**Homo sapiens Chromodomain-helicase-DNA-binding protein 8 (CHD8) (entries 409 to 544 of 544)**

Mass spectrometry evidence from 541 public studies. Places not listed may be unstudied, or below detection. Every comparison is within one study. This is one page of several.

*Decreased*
day 28 of neuronal differentiation vs undifferentiated iPSCs, in human KOLF2.1J iPSCs differentiated into neurons in culture: 2.6× (n=5)
day 1 vs day 0 of doxycycline-induced NGN3 differentiation, in human NGN3-inducible iPSC-derived neurons (NGN3m line) differentiated in culture: 1.5× (n=3)
day 3 vs day 0 of doxycycline-induced NGN3 differentiation, in human NGN3-inducible iPSC-derived neurons (NGN3m line) differentiated in culture: 1.6× (n=3)
day 5 vs day 0 of doxycycline-induced NGN3 differentiation, in human NGN3-inducible iPSC-derived neurons (NGN3m line) differentiated in culture: 2.1× (n=3)
day 13 of differentiation vs day 0 iPSCs, in human Ff-I01 iPSCs differentiated into hepatocyte-like cells in 2D culture: 1.7× (n=3)
day 17 of differentiation vs day 0 iPSCs, in human Ff-I01 iPSCs differentiated into hepatocyte-like cells in 2D culture: 2.7× (n=2)
day 21 of differentiation vs day 0 iPSCs, in human Ff-I01 iPSCs differentiated into hepatocyte-like cells in 2D culture: 2.2× (n=3)
apical-out suspension culture vs Matrigel culture, both in differentiation medium for 6 days, in human jejunal enteroids derived from adult stem cells: quantified only in Matrigel enteroids (n=4)
heat shock (0 h recovery) vs mock shock, in NP-40-soluble proteins of human K562 cells: 2.5× (n=3)
heat shock (1 h recovery) vs mock shock, in NP-40-soluble proteins of human K562 cells: 2.7× (n=3)
heat shock (2 h recovery) vs mock shock, in NP-40-soluble proteins of human K562 cells: 1.8× (n=3)
10 nM R1881 vs ethanol vehicle, in human LNCaP cells grown in charcoal-stripped serum medium: 1.5× (n=3)
compound T (48 h) vs DMSO, in human LNCaP cells: 1.8× (n=3)
STARD7 shRNA knockdown vs control shRNA, in human MCF7 breast cancer cells: 2.3× (n=3)
tamoxifen-resistant (TAMR) vs parental, both serum-starved and unstimulated, in human MCF7 breast cancer cells: 1.5× (n=3)
palbociclib (7 days) vs DMSO, in serum-containing medium, in human MDA-MB-231 breast cancer cells: 1.9× (n=2)
palbociclib (7 days) vs DMSO, serum-free medium for the last 24 h, in human MDA-MB-231 breast cancer cells: 1.7× (n=3)
radioresistant vs parental (radiosensitive), in human MDA-MB-231 triple-negative breast cancer cells: 1.8× (n=3)
doxycycline-induced EWSR1-FLI1 knockdown vs untreated, in human MHH-ES-1 Ewing sarcoma cells with doxycycline-inducible EWSR1-FLI1 shRNA: 1.6× (n=3)
EZH2 inhibitor vs DMSO, in human OCI-Ly18 diffuse large B cell lymphoma cells: 8.9× (n=4)
doxycycline-induced CDS2 knockout vs DMSO vehicle, in human OMM2.5 uveal melanoma cells expressing Cas9 with a doxycycline-inducible CDS2 sgRNA: 1.4× (n=3)
BCL2 inhibitor (72 h) vs DMSO, in human high-grade serous ovarian cancer cells: 2.9× (n=3)
MEK inhibitor (72 h) vs DMSO, in human high-grade serous ovarian cancer cells: 3.3× (n=3)
day 59 duct-like organoids vs day 13 pancreatic progenitors, in pancreatic cells differentiated in vitro from human embryonic stem cell line HUES8: 1.4× (n=3)
compound T (48 h) vs DMSO, in human PC3 cells: 1.9× (n=3)
day 8 vs day 0 of neuronal induction, 2D culture, in human ReNcell neural stem cells differentiated into neurons: 1.4× (n=2)
day 18 vs day 0 of neuronal induction, 2D culture, in human ReNcell neural stem cells differentiated into neurons: 1.7× (n=2)
differentiation for 10 days vs undifferentiated, wild type, in human SH-SY5Y neuroblastoma cells: 1.5× (n=3)
hypoxia vs normoxia, both at pH 6.4, in human SW1222 colorectal cancer cells: 1.8× (n=3)
chronic vs acute stimulation at day 6, in in vitro stimulated primary human T cells: 1.6× (n=3)
MVA infection with cytosine arabinoside (12 h) vs mock-infected (12 h), in PMA-differentiated human THP-1 macrophages: 1.3× (n=2)
PMA-differentiated M0 macrophages vs undifferentiated THP-1 monocytes, in PMA-differentiated human THP-1 macrophages vs human THP-1 cells: 1.5× (n=3)
aging vs control, in human WI-38 fibroblast cells: 2.4×

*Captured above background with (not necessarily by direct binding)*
BRD9-TurboID vs mCherry-TurboID control, in streptavidin pull-downs of biotinylated proteins from human A549 cells expressing BRD9-TurboID vs streptavidin pull-downs of biotinylated proteins from human A549 cells expressing mCherry-TurboID: 36× (n=3)
BirA*-TLK2 pull-down vs BirA* alone, in streptavidin pull-downs of biotinylated proteins from human AD-293 cells transiently expressing BirA* fusions, grown with biotin: 7.4× (n=9)
PLK1-3HA pull-down vs control pull-down, in anti-HA pull-downs from human cultured cells arrested in mitosis with nocodazole and treated with BI-2536: 6.6× (n=6)
PIH1D1 BioID vs EGFP BioID, with FBS, in streptavidin pull-downs of BioID-labelled proteins from human Flp-In T-REx 293 cells: 4.2× (n=3)
PIH1D1 BioID vs EGFP BioID, starvation, in streptavidin pull-downs of BioID-labelled proteins from human Flp-In T-REx 293 cells: 3.8× (n=3)
BirA*-CAPAM pull-down vs BirA* alone, in streptavidin BioID pull-downs from human HEK293 T-REx Flp-In cells: 2× (n=3)
METTL3-BirA* (C-terminal) pull-down vs BirA* alone, in streptavidin BioID pull-downs from human HEK293 T-REx Flp-In cells: 4.5× (n=4)
METTL3-BirA* (C-terminal) pull-down vs NLS-BirA*, in streptavidin BioID pull-downs from human HEK293 T-REx Flp-In cells: 3× (n=4)
BirA*-METTL3 (N-terminal) pull-down vs BirA* alone, in streptavidin BioID pull-downs from human HEK293 T-REx Flp-In cells: 2.2× (n=4)
BirA-ADAR1 p110 EAA mutant vs BirA-GFP, untreated, in BioID proximity-labeling pull-downs from human Flp-In T-REx 293 cells: 2.9× (n=3)
BirA-ADAR1 p110 EAA mutant vs BirA-GFP, both interferon alpha 2a treated, in BioID proximity-labeling pull-downs from human Flp-In T-REx 293 cells: 2.7× (n=3)
BirA-ADAR1 p110 EAA mutant vs BirA-GFP, both poly(I:C) treated, in BioID proximity-labeling pull-downs from human Flp-In T-REx 293 cells: 2× (n=3)
TurboID-PARP7 pull-down vs parental cells without TurboID, in streptavidin pull-downs of biotinylated proteins from human HAP1 cells: 7.4× (n=3)
ZCCHC4-GFP pull-down vs GFP alone, in anti-GFP pull-downs from human HEK293 cells expressing ZCCHC4-GFP vs anti-GFP pull-downs from human HEK293 cells expressing GFP: quantified only in ZCCHC4-GFP (n=6)
EHMT2-BirA*Flag pull-down vs BirA*Flag alone, in streptavidin pull-downs from human HEK293 cells: 12× (n=3)
BirA*Flag-tLT330 pull-down vs BirA*Flag alone, in streptavidin pull-downs from human HEK293 cells: 5× (n=3)
tLT330-BirA*Flag pull-down vs BirA*Flag alone, in streptavidin pull-downs from human HEK293 cells: 4.3× (n=3)
BirA*-CoREST1 pull-down vs BirA*-NLS, in streptavidin pull-downs from human HEK293T cells transiently expressing BirA* fusion proteins: 2.4× (n=3)
BirA*-PHF21A pull-down vs BirA*-NLS, in streptavidin pull-downs from human HEK293T cells transiently expressing BirA* fusion proteins: 2.8× (n=3)
Myc-BirA*-PARP-7 proximity labeling vs GFP-PARP-7 control, in NeutrAvidin pull-downs of biotinylated proteins from human HEK293T cells overexpressing PARP-7 fusion proteins: quantified only in BirA*-PARP-7 (n=2)
C-terminal BirA-PAX3-FOXO1 proximity labelling vs BirA alone, in streptavidin pull-downs of biotinylated proteins from human HEK293T cells: 3× (n=4)
ZBTB11-GFP pull-down vs GFP alone, in anti-GFP chromatin pull-downs from human HEK293T cells with doxycycline-induced GFP-tagged protein: quantified only in ZBTB11-GFP (n=2)
ZBTB7A-GFP pull-down vs GFP alone, in anti-GFP chromatin pull-downs from human HEK293T cells with doxycycline-induced GFP-tagged protein: quantified only in ZBTB7A-GFP (n=2)
GFP-TRIB3 pull-down vs GFP alone, in anti-GFP pull-downs from human HEK293T cells transiently expressing GFP-fusion proteins: quantified only in TRIB3 WT (n=3)
GFP-TRIB3 N-terminal deletion pull-down vs GFP alone, in anti-GFP pull-downs from human HEK293T cells transiently expressing GFP-fusion proteins: quantified only in TRIB3 dN (n=3)
GFP-TRIB3 C-terminal deletion pull-down vs GFP alone, in anti-GFP pull-downs from human HEK293T cells transiently expressing GFP-fusion proteins: quantified only in TRIB3 dC (n=3)
TurboID-FOXN4 pull-down vs TurboID alone, in streptavidin pull-downs from human 293T cells expressing TurboID: quantified only in FOXN4 bait (n=3)
TRMT112-BirA* pull-down vs BirA* alone, in BioID streptavidin pull-downs from human HEK293T cells: 3.4× (n=5)
MAFG miniTurbo pull-down (DMSO) vs NLS-miniTurbo control, in streptavidin pull-downs of biotinylated proteins from human HEK293T cells expressing miniTurbo fusions: 16× (n=2)
ZNF746 miniTurbo pull-down (DMSO) vs NLS-miniTurbo control, in streptavidin pull-downs of biotinylated proteins from human HEK293T cells expressing miniTurbo fusions: 8.7× (n=3)
EV RNA-tagged pull-down vs control, 1 h co-incubation, in RNA-binding protein pull-downs from human Jurkat T cells co-incubated with EVs from RBE cells: 3.1× (n=3)
EV RNA-tagged pull-down vs control, 3 h co-incubation, in RNA-binding protein pull-downs from human Jurkat T cells co-incubated with EVs from RBE cells: 12× (n=3)
EV RNA-tagged pull-down vs control, 5 h co-incubation, in RNA-binding protein pull-downs from human Jurkat T cells co-incubated with EVs from RBE cells: 5.5× (n=3)
MYB ChIP vs IgG ChIP, both DMSO-treated, in ChIP pull-downs of crosslinked chromatin from human Jurkat cells: 14× (n=4)
MYB ChIP vs IgG ChIP, both dTAG-treated, in ChIP pull-downs of crosslinked chromatin from human Jurkat cells: 4.9× (n=4)
myc-BioID2-MAF long isoform pull-down vs myc-BioID2 alone, in streptavidin pull-downs of biotinylated proteins from human MCF7 cells: 4.7× (n=2)
myc-BioID2-MAF short isoform pull-down vs myc-BioID2 alone, in streptavidin pull-downs of biotinylated proteins from human MCF7 cells: 6× (n=2)
IRF9-TurboID vs TurboID-GFP, both with IFN-α2 for 120 min, in streptavidin pull-downs of biotinylated proteins from human MRC-5/hTERT lung fibroblasts expressing TurboID fusions: quantified only in IRF9 120 min (n=3)
EVI1 IP vs IgG IP, in 4x PLASS control cells, in anti-EVI1 immunoprecipitates from nuclear lysates of human MUTZ3 cells vs IgG control immunoprecipitates from nuclear lysates of human MUTZ3 cells: quantified only in EVI1 IP PLASS (n=3)
C/EBPα p42-BirA vs BirA alone, in neutravidin pull-downs of biotinylated proteins from human NB4 cells expressing BirA ligase: 5.4× (n=8)
C/EBPα p30-BirA vs BirA alone, in neutravidin pull-downs of biotinylated proteins from human NB4 cells expressing BirA ligase: 3× (n=4)
V5-CT45 pull-down vs V5 alone, in anti-V5 pull-downs from human OVCAR5 ovarian cancer cells: quantified only in OVCAR5 V5-CT45 (n=3)
TurboID-TRIM52 pull-down vs TurboID-EGFP pull-down, both untreated, in streptavidin pull-downs of biotinylated proteins from human RKO cells expressing TurboID-TRIM52 vs streptavidin pull-downs of biotinylated proteins from human RKO cells expressing TurboID-EGFP: 2.7× (n=3)
miniTurbo-mCherry-p62 proximity labelling vs mCherry-p62 without miniTurbo, in streptavidin pull-downs of biotinylated proteins from human RPE1 cells stably expressing mCherry-p62: 3.6× (n=4)
NS5 BioID vs negative control, in BioID proximity-labelled proteins from human T-REx HEK293 cells: 13× (n=4)
TurboID-PML wild type vs TurboID alone, in streptavidin pull-downs from human U2OS cell lines stably expressing TurboID constructs: quantified only in PML WT (n=3)
TurboID-PML 3MAS mutant vs TurboID alone, in streptavidin pull-downs from human U2OS cell lines stably expressing TurboID constructs: quantified only in PML 3MAS (n=3)
TurboID-PML wild type vs TurboID alone, both with arsenic trioxide, in streptavidin pull-downs from human U2OS cell lines stably expressing TurboID constructs: quantified only in PML WT ATO (n=3)
myc-BirA*-TLE1 proximity labelling vs myc-BirA* alone, in streptavidin pull-downs from human U2OS cells expressing myc-BirA* constructs: 3.4× (n=2)
TurboID-Δ133p53β pull-down vs TurboID alone, in streptavidin pull-downs from human U2OS Flp-In T-REx cells expressing TurboID fusions, induced with tetracycline for 24 h: 2× (n=3)
SUMO2/3 pull-down vs IgG control pull-down, vehicle-treated, in RIME chromatin pull-downs from human VCaP cells: 25× (n=3)

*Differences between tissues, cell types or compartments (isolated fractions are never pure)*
nucleus vs cytosol, resting cells, in Homo sapiens CD4+ T cells: 2.3× higher (n=3)
fibroblasts vs iPSCs, in Homo sapiens: 2.5× lower (n=3)
foreskin fibroblasts vs H9 embryonic stem cells, in Homo sapiens: 1.5× lower (n=3)
foreskin fibroblasts vs HS980 embryonic stem cells, in Homo sapiens: 1.5× lower (n=3)
nuclear fraction vs cytoplasmic fraction, in Homo sapiens HEK293F cells: 8.6× higher (n=4)
microsomes vs cell lysate, in human HEK293T cells expressing cleavable epitope-tagged SEC61b: 1.4× lower (n=3)
HT-29 cells vs iPSCs, in Homo sapiens: 2.1× lower (n=3)
nucleus vs whole cell input, in human neural stem cells: 1.9× higher (n=4)
nucleus vs cytosol, in human neural stem cells: 2.2× higher (n=4)
RKO cells vs iPSCs, in Homo sapiens: 1.9× lower (n=3)

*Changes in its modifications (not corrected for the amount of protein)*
S1420 phosphorylation (Q9HCK8): trametinib (1 µM, 2 h) vs DMSO, in human WM239a melanoma cells stably expressing BRAF V600E: 12× lower (n=4)
S1420 and/or S1424 phosphorylation (Q9HCK8): SARS-CoV-2 infection (24 h) vs mock, in human A549-ACE2 cells: 2.9× lower (n=3)
S1424 phosphorylation (Q9HCK8): trametinib (1 µM, 2 h) vs DMSO, in human WM239a melanoma cells stably expressing BRAF V600E: 16× lower (n=4)
S1995 phosphorylation (Q9HCK8): Salmonella infection (30 min) vs uninfected, in human HCT116 cells: 1.6× lower (n=3)
S1995 phosphorylation (Q9HCK8): DYRK1B-SFB overexpression (doxycycline, 36 h) vs DYRK1B control line, in human RPE1 epithelial cells: 1.4× higher (n=2)
S1995 phosphorylation (Q9HCK8): lipid-tethered Siglec-9 glycopolypeptide vs vehicle, both with LPS for 5 min, in CMAS knockout THP-1 macrophages stimulated with LPS: 1.5× lower (n=3)
S2008 phosphorylation (Q9HCK8): activation for 6 h vs unstimulated, in human Jurkat T cells: 1.5× lower (n=3)
S2008 phosphorylation (Q9HCK8): cisplatin for 24 h vs untreated, V5 control cells, in human OVCAR5 ovarian cancer cells: 1.6× lower (n=4)
S2008 phosphorylation (Q9HCK8): cisplatin for 24 h vs untreated, V5-CT45 cells, in human OVCAR5 ovarian cancer cells: 2.3× lower (n=4)
S2008 phosphorylation (Q9HCK8): MRTX1257 (72 h) vs DMSO, in human SW837 colorectal cancer cells: 2× lower (n=4)
S2018 phosphorylation (Q9HCK8): 10% serum (10 min) vs untreated, in human HepG2 cells: 9.7× lower (n=4)
S2046 phosphorylation (Q9HCK8): nifedipine vs DMSO control, in human cardiac organoids derived from pluripotent stem cells in culture: 4.5× higher (n=4)
S2046 phosphorylation (Q9HCK8): DYRK1B-SFB overexpression (doxycycline, 36 h) vs DYRK1B control line, in human RPE1 epithelial cells: 1.3× higher (n=2)
S2046 phosphorylation (Q9HCK8): DYRK1A(WT)-SFB overexpression vs parental, in human RPE-1 retinal pigment epithelial cells: 1.6× higher (n=4)
S2046 phosphorylation (Q9HCK8): kinase-dead DYRK1A(K188R)-SFB vs wild-type DYRK1A-SFB overexpression, in human RPE-1 retinal pigment epithelial cells: 1.8× lower (n=4)
S2069 phosphorylation (Q9HCK8): cisplatin for 24 h vs untreated, V5 control cells, in human OVCAR5 ovarian cancer cells: 2.5× higher (n=4)
S2071 phosphorylation (Q9HCK8): cisplatin for 24 h vs untreated, V5 control cells, in human OVCAR5 ovarian cancer cells: 2.5× higher (n=4)
S2071 phosphorylation (Q9HCK8): cisplatin for 24 h vs untreated, V5-CT45 cells, in human OVCAR5 ovarian cancer cells: 1.9× higher (n=4)
S2211 phosphorylation (Q9HCK8): HBSS starvation (1 h) vs fed DMEM, in human A549 cells: 2.3× higher (n=6)
S2211 phosphorylation (Q9HCK8): 10% serum (10 min) vs untreated, in human HaCaT cells: 2× lower (n=4)
S2211 phosphorylation (Q9HCK8): 10% serum (10 min) vs untreated, in human HepG2 cells: 2.4× higher (n=4)
S2223 phosphorylation (Q9HCK8): cisplatin for 24 h vs untreated, V5 control cells, in human OVCAR5 ovarian cancer cells: 2× higher (n=4)
S2223 phosphorylation (Q9HCK8): cisplatin for 24 h vs untreated, V5-CT45 cells, in human OVCAR5 ovarian cancer cells: quantified only in CT45 cisplatin 24h (n=4)
S2414 phosphorylation (Q9HCK8): 30 min anti-IgM stimulation vs unstimulated, both with DMSO solvent, in human BL-2 Burkitt lymphoma cells: 1.6× lower (n=2)
S2414 phosphorylation (Q9HCK8): 10% serum (10 min) vs untreated, in human HaCaT cells: 200× higher (n=4)
S2519 phosphorylation (Q9HCK8): 30 min anti-IgM stimulation vs unstimulated, both with DMSO solvent, in human BL-2 Burkitt lymphoma cells: 1.6× lower (n=2)
S2519 phosphorylation (Q9HCK8): activation for 6 h vs unstimulated, in human Jurkat T cells: 1.8× lower (n=3)
S2519 phosphorylation (Q9HCK8): activation for 18 h vs unstimulated, in human Jurkat T cells: 1.5× lower (n=3)
S2519 phosphorylation (Q9HCK8): SCF (30 min) vs untreated, in human skin-derived mast cells cultured from skin: 2.2× lower (n=3)
S2519 phosphorylation (Q9HCK8): SCF (30 min) vs untreated, in human skin-derived mast cells cultured from foreskin tissue: 2.2× lower (n=3)
S432 phosphorylation (Q9HCK8): 10% serum (10 min) vs untreated, in human ML-1 cells: 1.6× higher (n=4)
S432 phosphorylation (Q9HCK8): cisplatin for 24 h vs untreated, V5 control cells, in human OVCAR5 ovarian cancer cells: quantified only in V5 cisplatin 24h (n=4)
S440 phosphorylation (Q9HCK8): cisplatin for 24 h vs untreated, V5-CT45 cells, in human OVCAR5 ovarian cancer cells: quantified only in CT45 cisplatin 24h (n=4)
S506 phosphorylation (Q9HCK8): vvDD-IL2 vaccinia virus infection vs mock, in human PANC-1 pancreatic carcinoma cells: 1.6× higher (n=4)
S553 phosphorylation (Q9HCK8): 10% serum (10 min) vs untreated, in human DLD-1 cells: 2.5× lower (n=4)
S562 phosphorylation (Q9HCK8): 10% serum (10 min) vs untreated, in human BT-474 cells: 2.9× lower (n=4)
T1398 phosphorylation (Q9HCK8): 10% serum (10 min) vs untreated, in human ML-1 cells: 3.2× higher (n=4)
T1982 phosphorylation (Q9HCK8): 10% serum (10 min) vs untreated, in human cardiac myocytes (HCM) in culture: 2× lower (n=4)
T278 phosphorylation (Q9HCK8): 10% serum (10 min) vs untreated, in human BT-474 cells: 2× higher (n=4)
T278 phosphorylation (Q9HCK8): 10% serum (10 min) vs untreated, in human ML-1 cells: 1.7× higher (n=4)
Y2041 phosphorylation (Q9HCK8): 10% serum (10 min) vs untreated, in human cardiac myocytes (HCM) in culture: 10× lower (n=4)
Y2516 phosphorylation (Q9HCK8): 10% serum (10 min) vs untreated, in human DLD-1 cells: 200× lower (n=4)